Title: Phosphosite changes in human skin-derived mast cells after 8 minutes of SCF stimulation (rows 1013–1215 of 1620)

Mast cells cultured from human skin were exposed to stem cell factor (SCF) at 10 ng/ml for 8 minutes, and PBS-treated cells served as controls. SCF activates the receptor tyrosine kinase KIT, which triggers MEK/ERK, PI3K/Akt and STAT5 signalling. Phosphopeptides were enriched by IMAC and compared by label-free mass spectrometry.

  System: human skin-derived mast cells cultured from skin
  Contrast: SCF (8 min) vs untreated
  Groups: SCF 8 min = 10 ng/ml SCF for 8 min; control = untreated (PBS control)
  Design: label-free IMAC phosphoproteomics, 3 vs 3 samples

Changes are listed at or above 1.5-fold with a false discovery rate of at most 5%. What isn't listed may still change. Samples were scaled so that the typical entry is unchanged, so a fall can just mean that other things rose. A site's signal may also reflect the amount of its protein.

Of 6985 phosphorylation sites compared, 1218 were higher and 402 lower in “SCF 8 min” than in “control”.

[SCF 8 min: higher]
ZCCHC11 S156 (Terminal uridylyltransferase 4) [E9PKY2]: 3.4x, q=0.005; LRCH4 S521 (Leucine-rich repeat and calponin homology domain-containing protein 4) [O75427]: 3.4x, q=0.04; SLC2A6 S23 (Solute carrier family 2, facilitated glucose transporter member 6) [Q9UGQ3]: 3.4x, q=0.004; LIMD1 S277 (LIM domain-containing protein 1) [Q9UGP4]: 3.4x, q=0.003; EXOC4 S32 (Exocyst complex component 4) [Q96A65]: 3.4x, q=0.01; BBX S159 (HMG box transcription factor BBX) [Q8WY36]: 3.4x, q=0.01; TIAM1 S1437 (Rho guanine nucleotide exchange factor TIAM1) [Q13009]: 3.3x, q=0.04; MARCKS S118 (Myristoylated alanine-rich C-kinase substrate) [P29966]: 3.3x, q=0.007; PDCD4 S313 (Programmed cell death protein 4) [Q53EL6]: 3.3x, q=0.005.
HDC S586 (Histidine decarboxylase) [P19113]: 3.3x, q=0.003; SAMSN1 S90 (SAM domain-containing protein SAMSN-1) [Q9NSI8]: 3.3x, q=0.003; RASGRP2 S576 (RAS guanyl-releasing protein 2) [Q7LDG7]: 3.3x, q=0.002; LMNA S414 (Prelamin-A/C) [P02545]: 3.3x, q=0.05; U2AF2 T133 (Splicing factor U2AF 65 kDa subunit) [P26368]: 3.3x, q=0.006; STAT3 S727 (Signal transducer and activator of transcription 3) [P40763]: 3.3x, q=0.008; NFATC2 S737 (Nuclear factor of activated T-cells, cytoplasmic 2) [Q13469]: 3.3x, q=0.004; PATL1 T194 (Protein PAT1 homolog 1) [Q86TB9]: 3.3x, q=0.0007; RAPGEF2 S960 (Rap guanine nucleotide exchange factor 2) [Q9Y4G8]: 3.3x, q=0.006.
URI1 T492 (Unconventional prefoldin RPB5 interactor 1) [O94763]: 3.3x, q=0.006; APOBR S973 (Apolipoprotein B receptor) [A0A4V7I447]: 3.2x, q=0.003; TTC28 S2104 and/or S2108 (Tetratricopeptide repeat protein 28) [Q96AY4]: 3.2x, q=0.007; PPP6R1 S877 (Serine/threonine-protein phosphatase 6 regulatory subunit 1) [Q9UPN7]: 3.2x, q=0.02; EPB41 S684 (Protein 4.1) [P11171]: 3.2x, q=0.02; PAK2 S197 (Serine/threonine-protein kinase PAK 2) [Q13177]: 3.2x, q=0.002; IRF2BPL S657 (Probable E3 ubiquitin-protein ligase IRF2BPL) [Q9H1B7]: 3.2x, q=0.001; DDX50 S113 (ATP-dependent RNA helicase DDX50) [Q9BQ39]: 3.2x, q=0.02; LMNB1 T20 (Lamin-B1) [P20700]: 3.2x, q=0.002.
LRRFIP1 S618 (Leucine-rich repeat flightless-interacting protein 1) [Q32MZ4]: 3.2x, q=0.003; AHNAK S5552 (Neuroblast differentiation-associated protein AHNAK) [Q09666]: 3.2x, q=0.005; GRAP2 T262 (GRB2-related adapter protein 2) [O75791]: 3.2x, q=0.04; EPS15 T777 (Epidermal growth factor receptor substrate 15) [P42566]: 3.2x, q=0.002; RASAL3 S865 (RAS protein activator like-3) [Q86YV0]: 3.2x, q=0.005; RAVER1 T463 (Ribonucleoprotein PTB-binding 1) [Q8IY67]: 3.2x, q=0.005; SAMSN1 S74 (SAM domain-containing protein SAMSN-1) [Q9NSI8]: 3.2x, q=0.001; BIN2 S249 (Bridging integrator 2) [A0A0A0MT10]: 3.2x, q=0.001; RASAL3 S164 (RAS protein activator like-3) [Q86YV0]: 3.2x, q=0.002.
TRAFD1 S470 (TRAF-type zinc finger domain-containing protein 1) [O14545]: 3.2x, q=0.003; TNS1 S1296 (Tensin-1) [Q9HBL0]: 3.2x, q=0.003; PRP4K S257 (Serine/threonine-protein kinase PRP4 homolog) [Q13523]: 3.1x, q=0.04; URI1 S372 (Unconventional prefoldin RPB5 interactor 1) [O94763]: 3.1x, q=0.003; NAPRT S537 (Nicotinate phosphoribosyltransferase) [Q6XQN6]: 3.1x, q=0.005; MDC1 S1775 (Mediator of DNA damage checkpoint protein 1) [Q14676]: 3.1x, q=0.003; BABAM1 S29 (BRISC and BRCA1-A complex member 1) [Q9NWV8]: 3.1x, q=0.004; CIC S2306 (Protein capicua homolog) [Q96RK0]: 3.1x, q=0.02; TMC8 S714 (Transmembrane channel-like protein 8) [Q8IU68]: 3.1x, q=0.01.
CXXC1 S224 (CXXC-type zinc finger protein 1) [Q9P0U4]: 3.1x, q=0.004; RANGAP1 S428 (Ran GTPase-activating protein 1) [P46060]: 3.1x, q=0.006; DYNC1LI1 S510 (Cytoplasmic dynein 1 light intermediate chain 1) [Q9Y6G9]: 3.1x, q=0.002; EEIG1 S373 (Early estrogen-induced gene 1 protein) [Q5T9C2]: 3.1x, q=0.003; RPS6KB1 S447 (Ribosomal protein S6 kinase beta-1) [P23443]: 3.1x, q=0.006; NIBAN1 S646 (Protein Niban 1) [Q9BZQ8]: 3.1x, q=0.01; AHNAK S1068 (Neuroblast differentiation-associated protein AHNAK) [Q09666]: 3.1x, q=0.01; TNKS1BP1 S836 (182 kDa tankyrase-1-binding protein) [Q9C0C2]: 3.1x, q=0.01; CHAMP1 S319 (Chromosome alignment-maintaining phosphoprotein 1) [Q96JM3]: 3.1x, q=0.006.
BAG3 S377 (BAG family molecular chaperone regulator 3) [O95817]: 3.1x, q=0.002; GMIP S437 (GEM-interacting protein) [Q9P107]: 3.1x, q=0.002; NBEAL2 S1647 (Neurobeachin-like protein 2) [Q6ZNJ1]: 3x, q=0.005; ZCCHC8 S658 (Zinc finger CCHC domain-containing protein 8) [Q6NZY4]: 3x, q=0.009; CCDC88B S600 (Coiled-coil domain-containing protein 88B) [A6NC98]: 3x, q=0.03; SRSF7 S171 and/or S173 (Serine/arginine-rich splicing factor 7) [Q16629]: 3x, q=0.01; RBM15B S265 (Putative RNA-binding protein 15B) [Q8NDT2]: 3x, q=0.01; ELF1 S432 (ETS-related transcription factor Elf-1) [P32519]: 3x, q=0.007; ARHGAP25 S533 (Rho GTPase-activating protein 25) [P42331]: 3x, q=0.0008.
ATF7IP S559 (Activating transcription factor 7-interacting protein 1) [Q6VMQ6]: 3x, q=0.01; PPP1R9B S100 (Neurabin-2) [Q96SB3]: 3x, q=0.002; GRAP2 S236 (GRB2-related adapter protein 2) [O75791]: 3x, q=0.008; CTTN S405 (Src substrate cortactin) [Q14247]: 3x, q=0.01; HYCC2 S430 (Hyccin 2) [Q8IXS8]: 3x, q=0.004; CEP170 S1160 (Centrosomal protein of 170 kDa) [Q5SW79]: 3x, q=0.006; ATXN2L S111 (Ataxin-2-like protein) [Q8WWM7]: 3x, q=0.003; TACC3 S71 (Transforming acidic coiled-coil-containing protein 3) [Q9Y6A5]: 3x, q=0.003; TMEM131 S1863 (Transmembrane protein 131) [Q92545]: 3x, q=0.009.
PTPN11 Y580 (Tyrosine-protein phosphatase non-receptor type 11) [Q06124]: 3x, q=0.003; UBR5 S1549 (E3 ubiquitin-protein ligase UBR5) [O95071]: 3x, q=0.008; TXLNA S515 (Alpha-taxilin) [P40222]: 3x, q=0.003; ZNF609 S467 (Zinc finger protein 609) [O15014]: 3x, q=0.003; GPN1 S314 (GPN-loop GTPase 1) [Q9HCN4]: 3x, q=0.006; WNK1 S1978 (Serine/threonine-protein kinase WNK1) [Q9H4A3]: 2.9x, q=0.006; IRF2BP2 S455 (Interferon regulatory factor 2-binding protein 2) [Q7Z5L9]: 2.9x, q=0.02; HECTD4 S1075 (Probable E3 ubiquitin-protein ligase HECTD4) [Q9Y4D8]: 2.9x, q=0.005; GCSAML Y110 (Germinal center-associated signaling and motility-like protein) [Q5JQS6]: 2.9x, q=0.002.
F11R S284 (Junctional adhesion molecule A) [Q9Y624]: 2.9x, q=0.007; AHNAK2 S4477 (Protein AHNAK2) [Q8IVF2]: 2.9x, q=0.02; CLNK S267 (Cytokine-dependent hematopoietic cell linker) [A0A0A0MSJ4]: 2.9x, q=0.02; IWS1 S720 (Protein IWS1 homolog) [Q96ST2]: 2.9x, q=0.01; ZC3HAV1 S378 (Zinc finger CCCH-type antiviral protein 1) [Q7Z2W4]: 2.9x, q=0.002; PANK2 S168 (Pantothenate kinase 2, mitochondrial) [Q9BZ23]: 2.9x, q=0.03; STX7 S131 (Syntaxin-7) [O15400]: 2.9x, q=0.02; TBC1D5 S554 (TBC1 domain family member 5) [Q92609]: 2.9x, q=0.005; DOK3 S194 (Docking protein 3) [Q7L591]: 2.9x, q=0.01.
TMX1 S226 (Thioredoxin-related transmembrane protein 1) [Q9H3N1]: 2.9x, q=0.02; GMIP S19 (GEM-interacting protein) [Q9P107]: 2.9x, q=0.005; MATR3 S188 (Matrin-3) [P43243]: 2.9x, q=0.007; BOD1L1 S538 (Biorientation of chromosomes in cell division protein 1-like 1) [Q8NFC6]: 2.9x, q=0.001; KIF18B S662 (Kinesin-like protein KIF18B) [Q86Y91]: 2.9x, q=0.002; PAK1 S204 (Serine/threonine-protein kinase PAK 1) [Q13153]: 2.8x, q=0.002; DOCK2 S1685 (Dedicator of cytokinesis protein 2) [Q92608]: 2.8x, q=0.002; REPS1 S272 (RalBP1-associated Eps domain-containing protein 1) [Q96D71]: 2.8x, q=0.008; LMNB2 T34 (Lamin-B2) [Q03252]: 2.8x, q=0.003.
GPATCH8 S1107 (G patch domain-containing protein 8) [Q9UKJ3]: 2.8x, q=0.005; RNF31 S466 (E3 ubiquitin-protein ligase RNF31) [Q96EP0]: 2.8x, q=0.003; KIT S688 (Mast/stem cell growth factor receptor Kit) [P10721]: 2.8x, q=0.03; PI4KB S258 (Phosphatidylinositol 4-kinase beta) [Q9UBF8]: 2.8x, q=0.02; WAC T293 (WW domain-containing adapter protein with coiled-coil) [Q9BTA9]: 2.8x, q=0.01.

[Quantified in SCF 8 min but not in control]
MID1IP1 T67 (Mid1-interacting protein 1) [Q9NPA3]: 3/3 replicates; TAF6 S532 (Transcription initiation factor TFIID subunit 6) [P49848]: 3/3 replicates; CIC S456 (Protein capicua homolog) [Q96RK0]: 3/3 replicates; DOCK7 S898 (Dedicator of cytokinesis protein 7) [Q96N67]: 3/3 replicates; DMD S291 (Dystrophin) [P11532]: 3/3 replicates; CCDC6 S325 (Coiled-coil domain-containing protein 6) [Q16204]: 3/3 replicates; ARHGAP30 S1048 (Rho GTPase-activating protein 30) [Q7Z6I6]: 3/3 replicates; SRSF5 S248 (Serine/arginine-rich splicing factor 5) [Q13243]: 3/3 replicates; SLAIN2 S88 (SLAIN motif-containing protein 2) [Q9P270]: 3/3 replicates; MYRIP S534 (Rab effector MyRIP) [Q8NFW9]: 3/3 replicates; CDC42EP4 S174 (Cdc42 effector protein 4) [Q9H3Q1]: 3/3 replicates.
IL16 S946 (Pro-interleukin-16) [Q14005]: 3/3 replicates; NEK4 S661 (Serine/threonine-protein kinase Nek4) [P51957]: 3/3 replicates; PSMC3 S9 (26S proteasome regulatory subunit 6A) [P17980]: 3/3 replicates; VWA5A S294 (von Willebrand factor A domain-containing protein 5A) [O00534]: 3/3 replicates; NUP35 S66 (Nucleoporin NUP35) [Q8NFH5]: 3/3 replicates; PTK2 S910 (Focal adhesion kinase 1) [Q05397]: 3/3 replicates; DENND4C S909 (DENN domain-containing protein 4C) [Q5VZ89]: 3/3 replicates; LPXN S81 (Leupaxin) [O60711]: 3/3 replicates; LRRC41 S326 and/or T327 (Leucine-rich repeat-containing protein 41) [Q15345]: 3/3 replicates; MBOAT7 S463 (Membrane-bound acylglycerophosphatidylinositol O-acyltransferase MBOAT7) [Q96N66]: 3/3 replicates; TANC1 S313 (Protein TANC1) [Q9C0D5]: 3/3 replicates.
ATAD2 T1152 (ATPase family AAA domain-containing protein 2) [Q6PL18]: 3/3 replicates; SOS1 S1210 (Son of sevenless homolog 1) [Q07889]: 3/3 replicates; DLC1 S642 (Rho GTPase-activating protein 7) [Q96QB1]: 3/3 replicates; MAP4 S787 (Microtubule-associated protein 4) [P27816]: 3/3 replicates; STMN1 S16 (Stathmin) [P16949]: 3/3 replicates; RAP2C Y166 (Ras-related protein Rap-2c) [Q9Y3L5]: 3/3 replicates; ATR S436 (Serine/threonine-protein kinase ATR) [Q13535]: 3/3 replicates; ZBP1 S309 (Z-DNA-binding protein 1) [Q9H171]: 3/3 replicates; RCSD1 S120 (CapZ-interacting protein) [Q6JBY9]: 3/3 replicates; DOCK7 S439 (Dedicator of cytokinesis protein 7) [Q96N67]: 3/3 replicates; ZNF609 S252 (Zinc finger protein 609) [O15014]: 3/3 replicates.
MTMR6 S561 (Phosphatidylinositol-3,5-bisphosphate 3-phosphatase MTMR6) [Q9Y217]: 3/3 replicates.

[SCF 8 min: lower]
VIM S430 (Vimentin) [P08670]: 1.7x, q=0.05; ATRX S594 (Transcriptional regulator ATRX) [P46100]: 1.7x, q=0.04; MVP S445 (Major vault protein) [Q14764]: 1.7x, q=0.02; AHNAK T490 (Neuroblast differentiation-associated protein AHNAK) [Q09666]: 1.7x, q=0.04; SQSTM1 T269 (Sequestosome-1) [Q13501]: 1.7x, q=0.05; SYTL2 S316 (Synaptotagmin-like protein 2) [Q9HCH5]: 1.7x, q=0.05; EIF3K T28 (Eukaryotic translation initiation factor 3 subunit K) [Q9UBQ5]: 1.7x, q=0.04; HDGFL2 S671 (Hepatoma-derived growth factor-related protein 2) [Q7Z4V5]: 1.7x, q=0.03; ARHGEF2 S174 (Rho guanine nucleotide exchange factor 2) [Q92974]: 1.7x, q=0.01; ALKBH5 S384 (RNA demethylase ALKBH5) [Q6P6C2]: 1.7x, q=0.03; BAZ1B S1468 (Tyrosine-protein kinase BAZ1B) [Q9UIG0]: 1.7x, q=0.04; RRBP1 T275 (Ribosome-binding protein 1) [Q9P2E9]: 1.7x, q=0.04; FRMD4A S800 (FERM domain-containing protein 4A) [Q9P2Q2]: 1.7x, q=0.04; KIF13B S1381 (Kinesin-like protein KIF13B) [Q9NQT8]: 1.7x, q=0.04; ARHGAP6 S772 (Rho GTPase-activating protein 6) [O43182]: 1.7x, q=0.02.
OPTN S177 (Optineurin) [Q96CV9]: 1.6x, q=0.04; BUD13 T135 (BUD13 homolog) [Q9BRD0]: 1.6x, q=0.03; EPB41L1 T686 (Band 4.1-like protein 1) [Q9H4G0]: 1.6x, q=0.04; BAT3 S967 (Large proline-rich protein BAG6) [A0A024RCR6]: 1.6x, q=0.03; GPSM3 S35 (G-protein-signaling modulator 3) [Q9Y4H4]: 1.6x, q=0.04; MTDH S568 (Protein LYRIC) [Q86UE4]: 1.6x, q=0.04; KHSRP S274 (Far upstream element-binding protein 2) [Q92945]: 1.6x, q=0.02; PCLO S1349 (Protein piccolo) [Q9Y6V0]: 1.6x, q=0.02; AHNAK S5782 (Neuroblast differentiation-associated protein AHNAK) [Q09666]: 1.6x, q=0.04; FERMT3 S8 (Fermitin family homolog 3) [Q86UX7]: 1.6x, q=0.04; MYB S685 (Transcriptional activator Myb) [F8W8G5]: 1.6x, q=0.05; EPB41L1 S650 (Band 4.1-like protein 1) [Q9H4G0]: 1.6x, q=0.04; USP1 S655 (Ubiquitin carboxyl-terminal hydrolase 1) [O94782]: 1.6x, q=0.03; EIF4ENIF1 S345 (Eukaryotic translation initiation factor 4E transporter) [Q9NRA8]: 1.6x, q=0.04; RAF1 S621 (RAF proto-oncogene serine/threonine-protein kinase) [P04049]: 1.6x, q=0.04.
DPF2 S142 (Zinc finger protein ubi-d4) [Q92785]: 1.6x, q=0.03; ADD1/ADD3 S726 (Alpha-adducin) [P35611]: 1.6x, q=0.04; VAMP8 T54 (Vesicle-associated membrane protein 8) [Q9BV40]: 1.6x, q=0.04; TBCK S890 (TBC domain-containing protein kinase-like protein) [Q8TEA7]: 1.6x, q=0.03; ICAM1 T530 (Intercellular adhesion molecule 1) [P05362]: 1.6x, q=0.03; PATL1 S179 (Protein PAT1 homolog 1) [Q86TB9]: 1.6x, q=0.02; VWA5A T544 (von Willebrand factor A domain-containing protein 5A) [O00534]: 1.6x, q=0.04; LAT S84 (Linker for activation of T-cells family member 1) [O43561]: 1.6x, q=0.02; NCOR1 S999 (Nuclear receptor corepressor 1) [O75376]: 1.6x, q=0.04; RBM14 S582 (RNA-binding protein 14) [Q96PK6]: 1.6x, q=0.04; SRRM1 S653 (Serine/arginine repetitive matrix protein 1) [Q8IYB3]: 1.6x, q=0.04; SYTL3 S231 (Synaptotagmin-like protein 3) [Q4VX76]: 1.6x, q=0.04; PRP4K S294 (Serine/threonine-protein kinase PRP4 homolog) [Q13523]: 1.6x, q=0.02; CFL1 S3 (Cofilin-1) [P23528]: 1.6x, q=0.03; EPB41L1 S784 (Band 4.1-like protein 1) [Q9H4G0]: 1.6x, q=0.02.
SRRM2 S2694 (Serine/arginine repetitive matrix protein 2) [Q9UQ35]: 1.6x, q=0.03; DENND1C S596 (DENN domain-containing protein 1C) [Q8IV53]: 1.6x, q=0.05; SP1 S7 (Transcription factor Sp1) [P08047]: 1.6x, q=0.04; SRRM2 S1972 (Serine/arginine repetitive matrix protein 2) [Q9UQ35]: 1.6x, q=0.03; PRP4K S292 (Serine/threonine-protein kinase PRP4 homolog) [Q13523]: 1.6x, q=0.04; C16orf54 T116 (Transmembrane protein C16orf54) [Q6UWD8]: 1.6x, q=0.03; TYK2 S580 (Tyrosine-protein kinase) [P29597]: 1.6x, q=0.04; DENND1A T707 (DENN domain-containing protein 1A) [Q8TEH3]: 1.6x, q=0.04; ARHGEF18 S1291 (Rho guanine nucleotide exchange factor 18) [Q6ZSZ5]: 1.6x, q=0.04; CDC42EP4 S118 (Cdc42 effector protein 4) [Q9H3Q1]: 1.6x, q=0.05; G6PD T402 (Glucose-6-phosphate 1-dehydrogenase) [P11413]: 1.6x, q=0.04; SUDS3 S32 (Sin3 histone deacetylase corepressor complex component SDS3) [Q9H7L9]: 1.6x, q=0.05; LAT S43 (Linker for activation of T-cells family member 1) [O43561]: 1.5x, q=0.04; ARFIP1 S36 (Arfaptin-1) [P53367]: 1.5x, q=0.05; NUP153 S380 (Nuclear pore complex protein Nup153) [P49790]: 1.5x, q=0.04.
SLU7 S215 (Pre-mRNA-splicing factor SLU7) [O95391]: 1.5x, q=0.04; H1-3 T18 (Histone H1.3) [P16402]: 1.5x, q=0.03; SIRT6 T294 (NAD-dependent protein deacylase sirtuin-6) [Q8N6T7]: 1.5x, q=0.05; TNC S72 (Tenascin) [P24821]: 1.5x, q=0.04; SRRM1 S431 (Serine/arginine repetitive matrix protein 1) [Q8IYB3]: 1.5x, q=0.03.